5'-AMP-activated protein kinase subunit gamma-1 (PRKAG1) in Equus caballus

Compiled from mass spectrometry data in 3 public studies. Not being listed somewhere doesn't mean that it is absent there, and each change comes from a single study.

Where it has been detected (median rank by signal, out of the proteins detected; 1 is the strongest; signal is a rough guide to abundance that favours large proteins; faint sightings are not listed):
• superficial digital flexor tendon  #1600 of 4600 (1 study)
• common digital extensor tendon  #1600 of 3800 (1 study)
• deep digital flexor tendon  #1600 of 3900 (1 study)
• right atrium  #1900 of 4800 (1 study)
• articular cartilage  #1600 of 3000 (1 study)
• right ventricle  #2400 of 4600 (1 study)
• left atrium  #2500 of 4500 (1 study)
• left ventricle  #2600 of 4500 (1 study)